Rattus norvegicus COP9 signalosome complex subunit 2 (Cops2)

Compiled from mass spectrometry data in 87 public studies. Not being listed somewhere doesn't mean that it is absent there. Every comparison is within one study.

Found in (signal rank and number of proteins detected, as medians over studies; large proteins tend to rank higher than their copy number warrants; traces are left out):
- spermatocytes | #170 of 4300 (1 study)
- spermatids | #180 of 4200 (1 study)
- Sertoli cells | #360 of 4400 (1 study)
- frontal cortex | #470 of 5800 (2 studies, 340 to 600)
- RCS cells | #480 of 3400 (1 study)
- neurointermediate lobe of pituitary | #720 of 7400 (2 studies, 660 to 770)
- spinal cord | #800 of 5500 (4 studies, 660 to 990)
- retina | #290 of 690 (1 study)
- plantaris muscle | #380 of 1100 (1 study)
- heart primordium | #1000 of 7200 (1 study)
- primitive heart tube | #1000 of 7100 (1 study)
- astrocytes | #760 of 3700 (1 study)
- thymus | #810 of 3800 (1 study)
- right ventricle | #1000 of 5300 (1 study)
- cortical neurons | #960 of 4700 (1 study)
- left atrium | #1100 of 5600 (1 study)
- right atrium | #1100 of 5700 (1 study)
- left ventricle | #1100 of 5400 (1 study)
- cultured neuronal cells | #1100 of 6300 (1 study)
- cardiomyocytes | #920 of 4000 (3 studies, 680 to 1200)
- INS-1 832/13 cells | #830 of 3200 (1 study)
- lateral septum | #900 of 3800 (1 study)
- cerebellar white matter | #1000 of 4900 (1 study)
- medial amygdala | #990 of 4500 (1 study)
- medial prefrontal cortex | #1000 of 4500 (1 study)
- INS-1E cells | #1200 of 6300 (2 studies, 1000 to 1400)
- hippocampus | #1000 of 4400 (9 studies, middle half 930 to 1200)
- PC12 cells | #970 of 3600 (3 studies, 470 to 1200)
- INS-1 cells | #1200 of 5000 (1 study)
- cerebellum molecular layer | #1300 of 5100 (1 study)
- heart | #1200 of 4200 (9 studies, middle half 1000 to 1300)
- neocortex | #1100 of 3300 (1 study)
- cardiac fibroblasts | #1000 of 2800 (1 study)
- kidney tubules | #1500 of 5900 (1 study)
- glomerulus | #1600 of 6200 (1 study)
- brain | #1100 of 3200 (9 studies, middle half 1100 to 1400)
- testis | #1100 of 3000 (4 studies, 810 to 1400)
- ovary | #990 of 2400 (1 study)
- heart ventricle | #970 of 2100 (1 study)
- prostate | #1400 of 3900 (1 study)
- oligodendrocyte precursor cells | #1300 of 3400 (1 study)
- bone marrow mesenchymal stromal cells | #1900 of 7300 (1 study)
- heart left ventricle | #1300 of 3300 (4 studies, 700 to 1600)
- C6 cells | #840 of 1300 (1 study)
- primary hepatocytes | #1100 of 2200 (1 study)
- liver | #1400 of 3500 (10 studies, middle half 1300 to 1500)
- nucleus accumbens | #1900 of 5900 (2 studies, 960 to 2800)
- spinal dorsal horn | #1000 of 1700 (1 study)
- spleen | #1300 of 2600 (1 study)
- muscle | #960 of 1400 (1 study)
- skeletal muscle | #1300 of 2600 (2 studies, 860 to 1700)
- kidney | #1600 of 4000 (6 studies, 740 to 2300)
- NR8383 cells | #2100 of 6000 (1 study)
- cardiomyocyte-neuron co-culture | #1300 of 2500 (1 study)
- submandibular gland | #1900 of 4700 (1 study)
- lung | #2100 of 5100 (3 studies, 1300 to 2100)
- trigeminal ganglion | #2200 of 4800 (1 study)
- cerebral cortex | #2500 of 3900 (1 study)
- atrial cardiomyocytes | #2800 of 4400 (1 study)

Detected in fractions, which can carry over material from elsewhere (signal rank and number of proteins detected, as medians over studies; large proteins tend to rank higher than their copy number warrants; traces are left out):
- INS-1E cells, cytoplasm | #660 of 6800 (1 study)
- frontal cortex, synaptosomes | #740 of 6700 (1 study)
- cultured neurons, membranes | #470 of 2300 (1 study)
- PC12 cells, culture medium | #460 of 1900 (1 study)

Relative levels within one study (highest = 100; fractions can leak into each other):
- testis 100, brain 71, skeletal muscle 71, kidney 41, down to liver 33
- fractions of INS-1E cells: cytoplasm 100, whole 46, membranes 10, nucleus 4

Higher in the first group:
- 7-day myotubes vs undifferentiated myoblasts, in membrane-enriched fraction of rat L6 myoblast cell line differentiated into myotubes: 1.3x (n=3)

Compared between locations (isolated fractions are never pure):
- brain vs liver, in Rattus norvegicus: 2.2x higher (n=3)
- cytoplasm vs total lysate, in Rattus norvegicus INS-1E cells: 1.7x higher (n=3)
- membrane fraction vs total lysate, in Rattus norvegicus INS-1E cells: 5.3x lower (n=3)
- nucleus vs total lysate, in Rattus norvegicus INS-1E cells: 11x lower (n=3)
- liver vs brain, in Rattus norvegicus: 2.3x lower (n=8, technical repeats)
- skeletal muscle vs liver, both fresh frozen, in Rattus norvegicus: 1.9x higher (n=4)
- skeletal muscle vs heart, in Rattus norvegicus: 2x higher (n=8, technical repeats)
- testis vs liver, both fresh frozen, in Rattus norvegicus: 2.9x higher (n=4)
- testis vs kidney, in Rattus norvegicus: 1.9x higher (n=4)
- testis vs liver, in Rattus norvegicus: 2.2x higher (n=3)